# PC 16:1_22:4

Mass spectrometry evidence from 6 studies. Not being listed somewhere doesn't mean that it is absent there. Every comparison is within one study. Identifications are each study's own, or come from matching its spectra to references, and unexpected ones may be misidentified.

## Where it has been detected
- MDA-MB-231 cells (Homo sapiens)  2 studies
- iPSC-derived cardiomyocytes (Homo sapiens)  1 study
- dedifferentiated liposarcoma cells (Homo sapiens)  1 study
- liver (Mus musculus)  1 study
- KPC cells (Mus musculus)  1 study
- bone marrow-derived macrophages (Mus musculus)  1 study